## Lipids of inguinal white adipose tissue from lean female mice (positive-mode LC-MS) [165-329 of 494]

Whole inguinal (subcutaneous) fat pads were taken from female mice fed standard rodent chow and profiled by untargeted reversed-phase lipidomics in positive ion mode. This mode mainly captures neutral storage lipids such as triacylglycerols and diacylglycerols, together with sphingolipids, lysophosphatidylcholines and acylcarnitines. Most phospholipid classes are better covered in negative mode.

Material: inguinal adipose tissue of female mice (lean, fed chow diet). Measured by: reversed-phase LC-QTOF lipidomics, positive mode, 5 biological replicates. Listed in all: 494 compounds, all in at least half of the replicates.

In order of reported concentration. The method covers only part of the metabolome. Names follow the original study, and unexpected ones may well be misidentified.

165. TG 10:0_18:2_18:3
166. TG 55:1
167. TG O-16:0_18:1_18:2
168. TG 18:1_20:1_22:5
169. TG 58:5
170. TG 60:4
171. TG 15:0_17:1_17:1
172. TG 60:7
173. 25-Hydroxyvitamin D3
174. OxTG 16:0_16:0_18:1;OH
175. TG 18:2_18:2_25:0
176. TG 45:1
177. TG 14:0_16:0_18:0
178. TG 10:0_15:0_18:2
179. TG 18:1_20:1_22:4
180. TG 59:1
181. DG 16:0_16:1
182. TG 51:1
183. TG 47:2
184. TG 53:1
185. TG 40:4
186. OxTG 18:2_18:2_18:2;Ke or Epoxy
187. TG 63:3
188. OxTG 18:2_18:3_18:1;OOH
189. TG 15:0_16:0_16:1
190. TG 10:0_17:1_18:2
191. TG 61:6
192. TG 63:2
193. TG 61:7
194. TG 49:1
195. TG 14:0_15:0_18:2
196. TG 60:6
197. TG 50:6
198. TG 47:3
199. TG 10:0_17:1_18:1
200. TG 61:5
201. TG 48:2
202. TG O-16:0_16:0_18:2
203. TG 42:4
204. TG 41:1
205. TG 52:6
206. TG O-16:0_16:0_22:6
207. TG 65:3
208. TG O-18:1_18:1_18:2
209. TG 60:1
210. SM 18:1;O2/16:0
211. TG 59:8
212. TG 61:4
213. TG 52:8
214. TG 62:5
215. TG 43:3
216. TG 41:0
217. TG 62:2
218. TG 16:0_17:1_22:6
219. TG 60:5
220. TG 61:1
221. TG 62:3
222. TG 52:5
223. TG 54:1
224. OxTG 16:1_18:2_18:2;OOH
225. TG 47:1
226. TG O-16:1_18:1_18:2
227. TG 47:4
228. TG 58:6
229. TG 66:3
230. DG 16:0_16:0
231. TG 18:2_20:4_22:6
232. TG 53:0
233. TG 15:1_18:2_18:3
234. TG 64:4
235. TG 42:2
236. TG 18:1_20:2_22:6
237. DG 18:0_18:1
238. TG 49:3
239. TG 64:3
240. TG 48:6
241. TG 65:2
242. TG 65:4
243. TG 10:0_16:0_17:1
244. SM 18:1;O2/24:1
245. TG 56:5
246. DG 14:0_18:2
247. TG 66:4
248. OxTG 18:1_18:2_18:3;Ke or Epoxy
249. TG 40:0
250. CoQ9
251. TG 64:2
252. TG 57:7
253. TG 44:2
254. TG 12:0_18:3_20:4
255. TG 42:1
256. TG 56:1
257. TG 18:1_20:1_22:6
258. TG 57:0
259. TG 61:9
260. TG 63:10
261. TG 46:2
262. TG 46:3
263. TG 61:8
264. DG 42:10
265. TG 63:7
266. TG 17:1_18:1_22:6
267. DG 20:1_18:2
268. TG 15:0_16:0_16:0
269. TG 63:4
270. TG 43:0
271. DG 18:2_18:3
272. TG 44:4
273. OxTG 14:0_18:2_18:2;OOH
274. TG 63:9
275. TG 48:1
276. DG 16:0_22:6
277. TG 16:0_16:0_17:0
278. TG 63:6
279. TG O-16:0_16:1_18:2
280. LPC 18:0
281. TG 68:5
282. LPC 16:0
283. TG 43:4
284. TG 44:1
285. TG 54:6
286. SM 18:1;O2/22:0
287. TG 67:3
288. DG 18:1_20:4
289. TG 46:1
290. TG 51:0
291. SM 18:1;O2/18:0
292. TG 60:0
293. TG 68:2
294. TG 66:2
295. TG 64:5
296. TG 69:5
297. TG 52:1
298. TG 47:0
299. TG 49:0
300. Cholesterol
301. TG 18:1_20:4_22:6
302. TG 57:9
303. DG 18:0_20:4
304. TG 62:7
305. TG 66:5
306. TG 67:5
307. TG 59:0
308. DG 18:1_20:1
309. TG 67:2
310. TG 62:6
311. DG 16:1_18:3
312. HexCer 18:1;O2/24:0
313. DG 16:0_20:4
314. TG 45:0
315. TG 62:8
316. SM 18:1;O2/24:0
317. TG 46:4
318. TG 67:4
319. TG 65:1
320. OxTG 18:2_18:2_18:2;OOHOOH
321. TG 63:8
322. DG 17:1_18:1
323. SM 42:3;O2
324. SM 18:1;O2/23:0
325. TG 68:3
326. TG 42:0
327. TG 14:0_15:0_16:1
328. TG 49:2
329. DG 18:2_20:4